Proteins in extracellular vesicles and particles from mouse K7M2 osteosarcoma cells (rows 1–352 of 704)

Extracellular vesicles and particles (EVPs) were isolated from cultured K7M2 cells, a metastatic osteosarcoma line derived from BALB/c mice, and their protein content was profiled. The study examines how tumour-derived EVPs reprogramme lung macrophages and increase vascular permeability in the pre-metastatic niche.

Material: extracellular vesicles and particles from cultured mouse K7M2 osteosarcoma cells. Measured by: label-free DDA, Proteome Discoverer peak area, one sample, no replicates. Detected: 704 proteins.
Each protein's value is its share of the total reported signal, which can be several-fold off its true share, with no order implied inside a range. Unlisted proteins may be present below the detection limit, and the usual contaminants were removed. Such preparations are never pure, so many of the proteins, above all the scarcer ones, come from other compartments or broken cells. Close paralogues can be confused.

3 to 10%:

| gene | accession | description | known location |
| --- | --- | --- | --- |
| H2afj | A0A0N4SV66 | Histone H2A |  |
| H2ax | P27661 | Histone H2AX | nucleus and chromosome |
| H2bc7 | P10853 | Histone H2B type 1-F/J/L | nucleus and chromosome |
| H4c1 | P62806 | Histone H4 | nucleus and chromosome |
| Rps27a | P62983 | Ubiquitin-ribosomal protein eS31 fusion protein | cytoplasm and nucleus |

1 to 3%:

| gene name | protein id | protein name | known location |
| --- | --- | --- | --- |
| Actb | P60710 | Actin, cytoplasmic 1 | cytoplasm and cytoskeleton |
| Actbl2 | Q8BFZ3 | Beta-actin-like protein 2 | cytoplasm and cytoskeleton |
| Actg1 | P63260 | Actin, cytoplasmic 2 | cytoplasm and cytoskeleton |
| Eef1a1 | P10126 | Elongation factor 1-alpha 1 | cytoplasm and nucleus |
| Gsn | P13020 | Gelsolin | cytoplasm and cytoskeleton |
| Gstm2 | D3YX76 | Glutathione S-transferase Mu 2 |  |
| H2az1 | P0C0S6 | Histone H2A.Z | nucleus and chromosome |
| H3f3a | F8WI35 | Histone H3 |  |

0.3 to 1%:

| symbol | protein id | description | known location |
| --- | --- | --- | --- |
| Anxa2 | P07356 | Annexin A2 | secreted and extracellular space |
| Bst2 | Q8R2Q8 | Bone marrow stromal antigen 2 | Golgi and cell membrane |
| Cd81 | P35762 | CD81 antigen | cell membrane and basolateral cell membrane |
| Cd9 | P40240 | CD9 antigen | cell membrane and membrane |
| Cdc42 | P60766 | Cell division control protein 42 homolog | cell membrane and midbody |
| Cfl1 | P18760 | Cofilin-1 | nucleus and cytoplasm |
| Cltc | Q68FD5 | Clathrin heavy chain 1 | cytoplasmic vesicle membrane and membrane |
| Eno1 | P17182 | Alpha-enolase | cytoplasm and cell membrane |
| Fv4 | P11370 | Retrovirus-related Env polyprotein from Fv-4 locus |  |
| Gapdh | P16858 | Glyceraldehyde-3-phosphate dehydrogenase | cytoplasm and cytosol |
| Gnb1 | P62874 | Guanine nucleotide-binding protein G(I)/G(S)/G(T) subunit beta-1 |  |
| Gnb2 | P62880 | Guanine nucleotide-binding protein G(I)/G(S)/G(T) subunit beta-2 | cytoplasm and perinuclear region |
| Gnb4 | P29387 | Guanine nucleotide-binding protein subunit beta-4 |  |
| H1-1 | P43275 | Histone H1.1 | nucleus and chromosome |
| H1-2 | P15864 | Histone H1.2 | nucleus and chromosome |
| H1-3 | P43277 | Histone H1.3 | nucleus and chromosome |
| H1-4 | P43274 | Histone H1.4 | nucleus and chromosome |
| Hsp90aa1 | P07901 | Heat shock protein HSP 90-alpha | nucleus and cytoplasm |
| Hsp90ab1 | P11499 | Heat shock protein HSP 90-beta | cytoplasm and melanosome |
| Hspa1a | Q61696 | Heat shock 70 kDa protein 1A | cytoplasm and nucleus |
| Hspa5 | P20029 | Endoplasmic reticulum chaperone BiP | endoplasmic reticulum and melanosome |
| Ifitm3 | Q9CQW9 | Interferon-induced transmembrane protein 3 | cell membrane and late endosome membrane |
| Itga3 | Q62470 | Integrin alpha-3 | cell membrane and cell projection |
| Itgb1 | P09055 | Integrin beta-1 | cell membrane and cell projection |
| Krt19 | P19001 | Keratin, type I cytoskeletal 19 |  |
| Lgals1 | P16045 | Galectin-1 | secreted and extracellular space |
| Lgals3bp | Q07797 | Galectin-3-binding protein | secreted and extracellular space |
| Mfge8 | P21956 | Lactadherin | membrane and secreted |
| Mvp | E9Q3X0 | Major vault protein |  |
| P10404 | P10404 | MLV-related proviral Env polyprotein | virion membrane and cell membrane |
| Pabpc1 | P29341 | Polyadenylate-binding protein 1 | cytoplasm and stress granule |
| Pabpc4 | Q91YZ8 | Poly A binding protein, cytoplasmic 4 |  |
| Pabpc6 | Q9D4E6 | Protein Pabpc6 |  |
| Pcbp1 | P60335 | Poly(rC)-binding protein 1 | nucleus and cytoplasm |
| Pcbp2 | A0A2R8VI25 | Poly(rC)-binding protein 2 |  |
| Pdcd6ip | Q9WU78 | Programmed cell death 6-interacting protein | cytoplasm and cytosol |
| Ppia | P17742 | Peptidyl-prolyl cis-trans isomerase A | cytoplasm and secreted |
| Rac1 | P63001 | Ras-related C3 botulinum toxin substrate 1 | cell membrane and melanosome |
| Rap1a | P62835 | Ras-related protein Rap-1A | cell membrane and cell junction |
| Rap1b | Q99JI6 | Ras-related protein Rap-1b | cell membrane and cytoplasm |
| Rps8 | P62242 | Small ribosomal subunit protein eS8 | cytoplasm and membrane |
| S100a6 | P14069 | Protein S100-A6 | nucleus and cytoplasm |
| Sdcbp | Q3TMX0 | MCG4375, isoform CRA_b |  |
| Tspan4 | Q9DCK3 | Tetraspanin-4 | membrane |
| Tuba1a | P68369 | Tubulin alpha-1A chain | cytoplasm and cytoskeleton |
| Tuba4a | P68368 | Tubulin alpha-4A chain | cytoplasm and cytoskeleton |
| Tubb2a | Q7TMM9 | Tubulin beta-2A chain | cytoplasm and cytoskeleton |
| Tubb5 | P99024 | Tubulin beta-5 chain | cytoplasm and cytoskeleton |

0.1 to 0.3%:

| gene | accession | protein | known location |
| --- | --- | --- | --- |
| Ahnak | E9Q616 | Protein Ahnak |  |
| Anxa1 | P10107 | Annexin A1 | nucleus and cytoplasm |
| Arf1 | P84078 | ADP-ribosylation factor 1 | Golgi and synapse |
| Arf3 | P61205 | ADP-ribosylation factor 3 | Golgi and cytoplasm |
| Arhgdia | Q99PT1 | Rho GDP-dissociation inhibitor 1 | cytoplasm |
| Ass1 | P16460 | Argininosuccinate synthase | cytoplasm and cytosol |
| Atp1a1 | Q8VDN2 | Sodium/potassium-transporting ATPase subunit alpha-1 | cell membrane and basolateral cell membrane |
| B2m | P01887 | Beta-2-microglobulin | secreted |
| Banf1 | O54962 | Barrier-to-autointegration factor | nucleus and chromosome |
| Bsg | J3QP71 | Basigin |  |
| Calm1 | P62204 | Calmodulin |  |
| Cd34 | Q64314 | Hematopoietic progenitor cell antigen CD34 | membrane |
| Cfl2 | P45591 | Cofilin-2 | nucleus and cytoplasm |
| Clca3a1 | Q9QX15 | Calcium-activated chloride channel regulator 3A-1 | cell membrane |
| Clca3a2 | A0A0G2JFW5 | Chloride channel accessory 3A2 |  |
| Clic1 | Q9Z1Q5 | Chloride intracellular channel protein 1 | nucleus and cytoplasm |
| Clta | B1AWE0 | Clathrin light chain A |  |
| Col18a1 | E9QPX1 | Collagen alpha-1(XVIII) chain |  |
| Cpn1 | Q9JJN5 | Carboxypeptidase N catalytic chain | secreted and extracellular space |
| Crabp2 | P22935 | Cellular retinoic acid-binding protein 2 | cytoplasm and endoplasmic reticulum |
| Ddx3x | Q62167 | ATP-dependent RNA helicase DDX3X | cell membrane and nucleus |
| Eef2 | P58252 | Elongation factor 2 | cytoplasm and nucleus |
| Ehd1 | Q9WVK4 | EH domain-containing protein 1 | recycling endosome membrane and early endosome membrane |
| Ehd2 | Q8BH64 | EH domain-containing protein 2 | cell membrane and membrane |
| Ehd3 | Q9QXY6 | EH domain-containing protein 3 | recycling endosome membrane and cell membrane |
| Eif4a1 | P60843 | Eukaryotic initiation factor 4A-I | cytoplasm and perinuclear region |
| Eno3 | P21550 | Beta-enolase | cytoplasm |
| Epb41l2 | O70318 | Band 4.1-like protein 2 | cytoplasm and cytoskeleton |
| Epha2 | Q03145 | Ephrin type-A receptor 2 | cell membrane and cell projection |
| Ephb2 | P54763 | Ephrin type-B receptor 2 | cell membrane and cell projection |
| Ephb3 | E0CYA3 | Ephrin type-B receptor 3 |  |
| Ezr | P26040 | Ezrin | apical cell membrane and cell projection |
| F10 | O88947 | Coagulation factor X | secreted |
| Farp1 | F8VPU2 | FERM, ARHGEF and pleckstrin domain-containing protein 1 | cell membrane and synapse |
| Flna | B7FAV1 | Filamin, alpha |  |
| Fn1 | A0A087WS56 | Fibronectin |  |
| Glipr2 | Q9CYL5 | Golgi-associated plant pathogenesis-related protein 1 | Golgi |
| Gm20390 | E9PZF0 | Nucleoside diphosphate kinase |  |
| Gna12 | A0A0G2JG40 | Guanine nucleotide-binding protein subunit alpha-12 |  |
| Gna13 | P27601 | Guanine nucleotide-binding protein subunit alpha-13 | membrane and melanosome |
| Gnai2 | P08752 | Guanine nucleotide-binding protein G(i) subunit alpha-2 | cytoplasm and cytoskeleton |
| Gnai3 | Q9DC51 | Guanine nucleotide-binding protein G(i) subunit alpha-3 | cytoplasm and cell membrane |
| Gnas | P63094 | Guanine nucleotide-binding protein G(s) subunit alpha isoforms short | cell membrane |
| H1-0 | P10922 | Histone H1.0 | nucleus and chromosome |
| H1-5 | P43276 | Histone H1.5 | nucleus and chromosome |
| H2-D1 | P01900 | H-2 class I histocompatibility antigen, D-D alpha chain | membrane |
| H2-K1 | P01902 | H-2 class I histocompatibility antigen, K-D alpha chain | membrane |
| H2-L | P01897 | H-2 class I histocompatibility antigen, L-D alpha chain | membrane |
| Hsp90b1 | P08113 | Endoplasmin | endoplasmic reticulum and sarcoplasmic reticulum lumen |
| Hspg2 | B1B0C7 | Basement membrane-specific heparan sulfate proteoglycan core protein |  |
| Htra1 | Q9R118 | Serine protease HTRA1 | cell membrane and secreted |
| Ldha | P06151 | L-lactate dehydrogenase A chain | cytoplasm |
| Ly6e | A0A087WQ65 | Lymphocyte antigen 6E |  |
| Mapre2 | Q3TG90 | Microtubule-associated protein RP/EB family member 2 |  |
| Marcks | P26645 | Myristoylated alanine-rich C-kinase substrate | cell membrane and cytoplasm |
| Msn | P26041 | Moesin | cell membrane and cytoplasm |
| Myl6 | Q60605 | Myosin light polypeptide 6 |  |
| Myo1c | Q9WTI7 | Unconventional myosin-Ic | cytoplasm and nucleus |
| Myof | E9Q390 | Myoferlin |  |
| Pacsin2 | Q9WVE8 | Protein kinase C and casein kinase substrate in neurons protein 2 | cytoplasm and cytoskeleton |
| Pfn1 | P62962 | Profilin-1 | cytoplasm and cytoskeleton |
| Pgam1 | Q9DBJ1 | Phosphoglycerate mutase 1 |  |
| Pgk1 | P09411 | Phosphoglycerate kinase 1 | cytoplasm and cytosol |
| Pkm | P52480 | Pyruvate kinase PKM | cytoplasm and nucleus |
| Plau | P06869 | Urokinase-type plasminogen activator | secreted |
| Plaur | P35456 | Urokinase plasminogen activator surface receptor | cell membrane and secreted |
| Rab1 | Q5SW88 | Protein Rab1 |  |
| Rab10 | P61027 | Ras-related protein Rab-10 | cytoplasmic vesicle membrane and Golgi |
| Rab11b | G3UY29 | MCG22989, isoform CRA_a |  |
| Rab1b | Q9D1G1 | Ras-related protein Rab-1B | cytoplasm and membrane |
| Rab35 | Q6PHN9 | Ras-related protein Rab-35 | cell membrane and membrane |
| Rab6a | P35279 | Ras-related protein Rab-6A | Golgi and cytoplasmic vesicle |
| Rab8a | P55258 | Ras-related protein Rab-8A | cell membrane and Golgi |
| Rab8b | P61028 | Ras-related protein Rab-8B | cell membrane and cytoplasmic vesicle |
| Rad23b | P54728 | UV excision repair protein RAD23 homolog B | nucleus and cytoplasm |
| Ran | P62827 | GTP-binding nuclear protein Ran | nucleus and cytoplasm |
| Rbm3 | O89086 | RNA-binding protein 3 | nucleus and cytoplasm |
| Rdx | P26043 | Radixin | cell membrane and cytoplasm |
| Rhoa | Q9QUI0 | Transforming protein RhoA | cell membrane and cytoplasm |
| Rhog | P84096 | Rho-related GTP-binding protein RhoG | cell membrane |
| Rpl10 | Q6ZWV3 | Large ribosomal subunit protein uL16 | cytoplasm |
| Rpl13 | P47963 | Large ribosomal subunit protein eL13 | cytoplasm |
| Rpl14 | Q9CR57 | Large ribosomal subunit protein eL14 | cytoplasm |
| Rpl15 | Q9CZM2 | Large ribosomal subunit protein eL15 | cytoplasm |
| Rpl3 | P27659 | Large ribosomal subunit protein uL3 | nucleus and nucleolus |
| Rpl4 | Q9D8E6 | Large ribosomal subunit protein uL4 | cytoplasm |
| Rpl6 | P47911 | Large ribosomal subunit protein eL6 | cytoplasm and cytosol |
| Rpl7 | P14148 | Large ribosomal subunit protein uL30 | cytoplasm |
| Rpl7a | P12970 | Large ribosomal subunit protein eL8 | cytoplasm |
| Rps2 | P25444 | Small ribosomal subunit protein uS5 | cytoplasm and nucleus |
| Rps6 | P62754 | Small ribosomal subunit protein eS6 | cytoplasm and nucleus |
| S100a4 | A0A0G2JGD2 | Protein S100-A4 |  |
| Sh3gl1 | Q62419 | Endophilin-A2 | cytoplasm and early endosome membrane |
| Slc1a5 | Q9ESU7 | Neutral amino acid transporter ASCT2 |  |
| Slc3a2 | P10852 | Amino acid transporter heavy chain SLC3A2 | apical cell membrane and cell membrane |
| Slc7a1 | Q09143 | High affinity cationic amino acid transporter 1 | cell membrane |
| Sqstm1 | Q64337 | Sequestosome-1 | cytoplasmic vesicle and autophagosome |
| Srp14 | P16254 | Signal recognition particle 14 kDa protein | cytoplasm |
| Tln1 | P26039 | Talin-1 | cell projection and ruffle membrane |
| Tpi1 | P17751 | Triosephosphate isomerase | cytoplasm |
| Tubb4b | P68372 | Tubulin beta-4B chain | cytoplasm and cytoskeleton |
| Tubb6 | Q922F4 | Tubulin beta-6 chain | cytoplasm and cytoskeleton |
| Ywhab | Q9CQV8 | 14-3-3 protein beta/alpha | cytoplasm and melanosome |
| Ywhae | P62259 | 14-3-3 protein epsilon | nucleus and cytoplasm |
| Ywhag | P61982 | 14-3-3 protein gamma | cytoplasm and cytosol |
| Ywhah | P68510 | 14-3-3 protein eta | cytoplasm |
| Ywhaq | P68254 | 14-3-3 protein theta | cytoplasm |
| Ywhaz | P63101 | 14-3-3 protein zeta/delta | cytoplasm and melanosome |

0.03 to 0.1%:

| symbol | protein id | protein | known location |
| --- | --- | --- | --- |
| Aco1 | P28271 | Cytoplasmic aconitate hydratase | cytoplasm and cytosol |
| Adam10 | O35598 | Disintegrin and metalloproteinase domain-containing protein 10 | cell membrane and Golgi |
| Ahcyl1 | Q80SW1 | S-adenosylhomocysteine hydrolase-like protein 1 | endoplasmic reticulum and cytoplasm |
| Ak1 | Q9R0Y5 | Adenylate kinase isoenzyme 1 | cytoplasm |
| Akr1b1 | P45376 | Aldo-keto reductase family 1 member B1 | cytoplasm |
| Akr1b10 | D3Z494 | MCG142264, isoform CRA_a |  |
| Aldh1l1 | Q8R0Y6 | Cytosolic 10-formyltetrahydrofolate dehydrogenase | cytoplasm and cytosol |
| Aldh9a1 | Q9JLJ2 | 4-trimethylaminobutyraldehyde dehydrogenase | cytoplasm and cytosol |
| Aldoa | P05064 | Fructose-bisphosphate aldolase A | cytoplasm and myofibril |
| Anxa3 | O35639 | Annexin A3 |  |
| Anxa5 | P48036 | Annexin A5 |  |
| Aprt | P08030 | Adenine phosphoribosyltransferase | cytoplasm |
| Arf2 | Q8BSL7 | ADP-ribosylation factor 2 | Golgi |
| Arf6 | P62331 | ADP-ribosylation factor 6 | cytoplasm and cytosol |
| Atic | Q9CWJ9 | Bifunctional purine biosynthesis protein ATIC | cytoplasm and cytosol |
| Atp2b1 | G5E829 | Plasma membrane calcium-transporting ATPase 1 | cell membrane and basolateral cell membrane |
| B4gat1 | Q8BWP8 | Beta-1,4-glucuronyltransferase 1 | Golgi |
| Bin1 | A0A3Q4EBK4 | Myc box-dependent-interacting protein 1 |  |
| Calr | P14211 | Calreticulin | endoplasmic reticulum and cytoplasm |
| Capzb | A2AMW0 | Capping protein (Actin filament) muscle Z-line, beta |  |
| Cct3 | P80318 | T-complex protein 1 subunit gamma | cytoplasm |
| Cct4 | G5E839 | T-complex protein 1 subunit delta |  |
| Cct5 | P80316 | T-complex protein 1 subunit epsilon | cytoplasm and cytoskeleton |
| Cct8 | P42932 | T-complex protein 1 subunit theta | cytoplasm and cytoskeleton |
| Cd109 | Q8R422 | CD109 antigen | cell membrane |
| Cd151 | A0A1B0GRG3 | CD151 antigen |  |
| Cd2ap | Q9JLQ0 | CD2-associated protein | cytoplasm and cytoskeleton |
| Cd44 | Q3U8S1 | CD44 antigen |  |
| Cd47 | A0A2R8VI30 | Leukocyte surface antigen CD47 |  |
| Cdh13 | Q9WTR5 | Cadherin-13 | cell membrane and cytoplasm |
| Cdk1 | P11440 | Cyclin-dependent kinase 1 | nucleus and cytoplasm |
| Cep55 | Q8BT07 | Centrosomal protein of 55 kDa | cytoplasm and cytoskeleton |
| Chmp4b | Q9D8B3 | Charged multivesicular body protein 4b | cytoplasm and cytosol |
| Clic4 | Q9QYB1 | Chloride intracellular channel protein 4 | cytoplasm and cytoskeleton |
| Cltb | F7BHJ0 | Clathrin light chain B |  |
| Col1a1 | P11087 | Collagen alpha-1(I) chain | secreted and extracellular space |
| Csf1r | P09581 | Macrophage colony-stimulating factor 1 receptor | cell membrane |
| Cstb | Q62426 | Cystatin-B | cytoplasm |
| Ctnna1 | P26231 | Catenin alpha-1 | cytoplasm and cytoskeleton |
| Ctnnd1 | E9Q986 | Catenin delta-1 |  |
| Dnaja1 | P63037 | DnaJ homolog subfamily A member 1 | membrane and cytoplasm |
| Dnaja2 | Q9QYJ0 | DnaJ homolog subfamily A member 2 | membrane |
| Dynll1 | P63168 | Dynein light chain 1, cytoplasmic | cytoplasm and cytoskeleton |
| Eef1g | Q9D8N0 | Elongation factor 1-gamma |  |
| Egfr | Q01279 | Epidermal growth factor receptor | cell membrane and endoplasmic reticulum |
| Eif4a2 | Q8BTU6 | Eukaryotic initiation factor 4A-II |  |
| Eif5a | A0A0A0MQM0 | Eukaryotic translation initiation factor 5A |  |
| Ephx1 | E9PWK1 | Epoxide hydrolase 1 |  |
| Esd | Q9R0P3 | S-formylglutathione hydrolase | cytoplasm and cytoplasmic vesicle |
| Fat1 | F2Z4A3 | Protein Fat1 |  |
| Fdps | Q920E5 | Farnesyl pyrophosphate synthase | cytoplasm |
| Fermt3 | A0A494B9W3 | Fermitin family homolog 3 |  |
| Fscn1 | Q61553 | Fascin | cytoplasm and cytosol |
| Fth1 | P09528 | Ferritin heavy chain | cytoplasm and cytoplasmic vesicle |
| Galm | Q8K157 | Galactose mutarotase | cytoplasm |
| Gdi2 | Q61598 | Rab GDP dissociation inhibitor beta | cytoplasm and membrane |
| Gja1 | P23242 | Gap junction alpha-1 protein | cell membrane and cell junction |
| Glo1 | Q9CPU0 | Lactoylglutathione lyase |  |
| Gna11 | P21278 | Guanine nucleotide-binding protein subunit alpha-11 | cell membrane and cytoplasm |
| Gnaq | P21279 | Guanine nucleotide-binding protein G(q) subunit alpha | cell membrane and Golgi |
| Gng12 | A0A0N4SVT3 | Guanine nucleotide-binding protein subunit gamma |  |
| Gpc1 | Q9QZF2 | Glypican-1 | cell membrane and endosome |
| Gprc5a | G5E8C3 | G protein-coupled receptor, family C, group 5, member A |  |
| Grem1 | O70326 | Gremlin-1 | secreted |
| Gspt1 | Q8R050 | Eukaryotic peptide chain release factor GTP-binding subunit ERF3A |  |
| Hint1 | P70349 | Adenosine 5'-monophosphoramidase HINT1 | cytoplasm and nucleus |
| Hnrnpu | Q8VEK3 | Heterogeneous nuclear ribonucleoprotein U | nucleus and chromosome |
| Hras | Q61411 | GTPase HRas | cell membrane and Golgi |
| Ifit1 | Q64282 | Antiviral innate immune response effector IFIT1 | cytoplasm |
| Ifitm2 | Q99J93 | Interferon-induced transmembrane protein 2 | cell membrane and lysosome |
| Igsf8 | Q8R366 | Immunoglobulin superfamily member 8 | cell membrane |
| Ilk | O55222 | Scaffold protein ILK | cell junction and focal adhesion |
| Ist1 | Q9CX00 | IST1 homolog | cytoplasmic vesicle and cytoplasm |
| Itga5 | P11688 | Integrin alpha-5 | cell membrane and cell junction |
| Itga6 | Q61739 | Integrin alpha-6 | cell membrane |
| Itgav | A2AKI5 | Integrin alpha V |  |
| Itgb5 | O70309 | Integrin beta-5 | cell membrane |
| Kirrel1 | Q80W68 | Kin of IRRE-like protein 1 | cell membrane |
| Lgals3 | P16110 | Galectin-3 | cytoplasm and nucleus |
| Lin7c | O88952 | Protein lin-7 homolog C | cell membrane and basolateral cell membrane |
| Loxl4 | Q924C6 | Lysyl oxidase homolog 4 | secreted and extracellular space |
| Lrp1 | A0A0R4J0I9 | Low density lipoprotein receptor-related protein 1 |  |
| Mdh1 | P14152 | Malate dehydrogenase, cytoplasmic | cytoplasm and cytosol |
| Mif | P34884 | Macrophage migration inhibitory factor | secreted and cytoplasm |
| Mov10 | D3YVL0 | Putative helicase MOV-10 |  |
| Myh9 | Q8VDD5 | Myosin-9 | cytoplasm and cytoskeleton |
| Nap1l1 | Q3TF41 | Nucleosome assembly protein 1-like 1 |  |
| Ncam1 | E9QB01 | Neural cell adhesion molecule 1 |  |
| Nras | A0A0G2JE25 | GTPase NRas |  |
| Nrp1 | P97333 | Neuropilin-1 | mitochondrion and cell membrane |
| Nrp2 | O35375 | Neuropilin-2 | membrane |
| Parp12 | Q8BZ20 | Protein mono-ADP-ribosyltransferase PARP12 | nucleus and Golgi |
| Pcdhgc3 | Q91XX1 | Protein Pcdhga11 |  |
| Pdcd6 | P12815 | Programmed cell death protein 6 | endoplasmic reticulum and cytoplasmic vesicle |
| Pdgfrb | P05622 | Platelet-derived growth factor receptor beta | cell membrane and cytoplasmic vesicle |
| Pebp1 | P70296 | Phosphatidylethanolamine-binding protein 1 | cytoplasm |
| Pgd | Q9DCD0 | 6-phosphogluconate dehydrogenase, decarboxylating | cytoplasm |
| Pgk2 | P09041 | Phosphoglycerate kinase 2 | cytoplasm |
| Phgdh | Q61753 | D-3-phosphoglycerate dehydrogenase |  |
| Plscr1 | Q9JJ00 | Phospholipid scramblase 1 | cell membrane and nucleus |
| Plxnb2 | B2RXS4 | Plexin-B2 | cell membrane |
| Ppp1ca | P62137 | Serine/threonine-protein phosphatase PP1-alpha catalytic subunit | cytoplasm and nucleus |
| Ppp1cb | P62141 | Serine/threonine-protein phosphatase PP1-beta catalytic subunit | cytoplasm and nucleus |
| Ppp1cc | P63087 | Serine/threonine-protein phosphatase PP1-gamma catalytic subunit | cytoplasm and nucleus |
| Ppp2r1a | Q76MZ3 | Serine/threonine-protein phosphatase 2A 65 kDa regulatory subunit A alpha isoform | cytoplasm and nucleus |
| Prdx1 | P35700 | Peroxiredoxin-1 | cytoplasm |
| Psat1 | Q99K85 | Phosphoserine aminotransferase |  |
| Psmc2 | P46471 | 26S proteasome regulatory subunit 7 | cytoplasm |
| Psmd2 | Q8VDM4 | 26S proteasome non-ATPase regulatory subunit 2 |  |
| Ptges3 | Q9R0Q7 | Prostaglandin E synthase 3 | cytoplasm |
| Ptgfrn | Q9WV91 | Prostaglandin F2 receptor negative regulator | endoplasmic reticulum and Golgi |
| Pygb | Q8CI94 | Glycogen phosphorylase, brain form |  |
| Pygl | Q9ET01 | Glycogen phosphorylase, liver form | cytoplasm and cytosol |
| Rab14 | Q91V41 | Ras-related protein Rab-14 | recycling endosome and early endosome membrane |
| Rab5a | Q9CQD1 | Ras-related protein Rab-5A | cell membrane and early endosome membrane |
| Rab5c | P35278 | Ras-related protein Rab-5C | cell membrane and early endosome membrane |
| Rab7a | P51150 | Ras-related protein Rab-7a | cytoplasmic vesicle and phagosome membrane |
| Rad23a | Q3TN85 | UV excision repair protein RAD23 homolog A |  |
| Raet1a | O08602 | Retinoic acid early-inducible protein 1-alpha | cell membrane |
| Raet1b | O08603 | Retinoic acid early-inducible protein 1-beta | cell membrane |
| Raet1c | O08604 | Retinoic acid early-inducible protein 1-gamma | cell membrane |
| Rala | P63321 | Ras-related protein Ral-A | cell membrane and cleavage furrow |
| Ralb | Q9JIW9 | Ras-related protein Ral-B | cell membrane and midbody |
| Ranbp1 | P34022 | Ran-specific GTPase-activating protein |  |
| Rnf114 | Q9ET26 | E3 ubiquitin-protein ligase RNF114 | cytoplasm and nucleus |
| Rpl13a | A0A1B0GSQ6 | 60S ribosomal protein L13a |  |
| Rpl17 | Q9CPR4 | Large ribosomal subunit protein uL22 | cytoplasm |
| Rpl18 | G3UZK4 | 60S ribosomal protein L18 |  |
| Rpl18a | A0A1D5RLW5 | 60S ribosomal protein L18a |  |
| Rpl19 | A2A547 | Ribosomal protein L19 |  |
| Rpl21 | O09167 | Large ribosomal subunit protein eL21 | cytoplasm and cytosol |
| Rpl24 | Q8BP67 | Large ribosomal subunit protein eL24 | cytoplasm |
| Rpl27 | P61358 | Large ribosomal subunit protein eL27 | cytoplasm and cytosol |
| Rpl27a | P14115 | Large ribosomal subunit protein uL15 | cytoplasm |
| Rpl28 | P41105 | Large ribosomal subunit protein eL28 | cytoplasm |
| Rpl30 | A0A2I3BQF4 | 60S ribosomal protein L30 |  |
| Rpl32 | P62911 | Large ribosomal subunit protein eL32 | cytoplasm |
| Rpl34 | Q9D1R9 | Large ribosomal subunit protein eL34 | cytoplasm and cytosol |
| Rpl36 | P47964 | Large ribosomal subunit protein eL36 | cytoplasm and cytosol |
| Rpl5 | P47962 | Large ribosomal subunit protein uL18 | cytoplasm and nucleus |
| Rplp1 | P47955 | Large ribosomal subunit protein P1 |  |
| Rplp2 | P99027 | Large ribosomal subunit protein P2 |  |
| Rps11 | P62281 | Small ribosomal subunit protein uS17 | cytoplasm and nucleus |
| Rps12 | P63323 | Small ribosomal subunit protein eS12 | nucleus and nucleolus |
| Rps13 | Q921R2 | 40S ribosomal protein S13 |  |
| Rps16 | P14131 | Small ribosomal subunit protein uS9 | cytoplasm and nucleus |
| Rps18-ps5 | A0A1Y7VKY1 | Ribosomal protein S18, pseudogene 5 |  |
| Rps20 | P60867 | Small ribosomal subunit protein uS10 | cytoplasm |
| Rps25 | A0A1L1SQA8 | 40S ribosomal protein S25 |  |
| Rps26 | P62855 | Small ribosomal subunit protein eS26 | cytoplasm and cytosol |
| Rps3 | P62908 | Small ribosomal subunit protein uS3 | cytoplasm and nucleus |
| Rps3a | P97351 | Small ribosomal subunit protein eS1 | cytoplasm and nucleus |
| Rps4x | P62702 | Small ribosomal subunit protein eS4 | cytoplasm and nucleus |
| Rps9 | Q6ZWN5 | Small ribosomal subunit protein uS4 | cytoplasm and nucleus |
| Rpsa | P14206 | Small ribosomal subunit protein uS2 | cell membrane and cytoplasm |
| S100a11 | P50543 | Protein S100-A11 | cytoplasm and nucleus |
| Sdc4 | O35988 | Syndecan-4 | membrane and secreted |
| Slc16a1 | P53986 | Monocarboxylate transporter 1 | cell membrane and basolateral cell membrane |
| Slc6a6 | O35316 | Sodium- and chloride-dependent taurine transporter | cell membrane |
| Slc7a5 | Q9Z127 | Large neutral amino acids transporter small subunit 1 | apical cell membrane and cell membrane |
| Smpdl3b | P58242 | Acid sphingomyelinase-like phosphodiesterase 3b | secreted and cell membrane |
| Snx9 | Q91VH2 | Sorting nexin-9 | cytoplasmic vesicle membrane and cell membrane |
| Srp9 | P49962 | Signal recognition particle 9 kDa protein | cytoplasm |
| Stip1 | Q60864 | Stress-induced-phosphoprotein 1 | cytoplasm and nucleus |
| Tagln2 | Q9WVA4 | Transgelin-2 |  |
| Tfrc | Q62351 | Transferrin receptor protein 1 | cell membrane and melanosome |
| Thbs3 | E9PWF0 | Thrombospondin-3 |  |
| Tinagl1 | Q99JR5 | Tubulointerstitial nephritis antigen-like | secreted |
| Tmem176b | Q9R1Q6 | Transmembrane protein 176B | nucleus |
| Tnfrsf23 | Q9ER63 | Tumor necrosis factor receptor superfamily member 23 | cell membrane |
| Tpt1 | P63028 | Translationally-controlled tumor protein | cytoplasm |
| Tsg101 | Q61187 | Tumor susceptibility gene 101 protein | cytoplasm and early endosome membrane |
| Tspan14 | Q8QZY6 | Tetraspanin-14 | cell membrane |
| Tspan9 | D3YXN7 | Tetraspanin |  |
| Txn | P10639 | Thioredoxin | nucleus and cytoplasm |
| Vamp3 | P63024 | Vesicle-associated membrane protein 3 | early endosome membrane and recycling endosome membrane |
| Vcam1 | P29533 | Vascular cell adhesion protein 1 | cell membrane and secreted |
| Vcp | Q01853 | Transitional endoplasmic reticulum ATPase | cytoplasm and cytosol |
| Vim | P20152 | Vimentin | cytoplasm and cytoskeleton |
| Vps28 | Q9D1C8 | Vacuolar protein sorting-associated protein 28 homolog | cell membrane and late endosome membrane |
| Vps37b | Q8R0J7 | Vacuolar protein sorting-associated protein 37B | late endosome membrane |
| Wdr1 | O88342 | WD repeat-containing protein 1 | cytoplasm and cytoskeleton |
| Ybx1 | P62960 | Y-box-binding protein 1 | cytoplasm and nucleus |

Core and linker histones (H2A, H2B, H3, H4 and H1 variants) dominate the top of the list. This points to chromatin-associated material in the preparation, which may include extracellular DNA–histone complexes or debris from dying cells. Vesicle markers such as CD81, CD9 and Alix are present, as are RNA-binding proteins (Pabpc1, Pcbp1/2) and endogenous retroviral envelope proteins.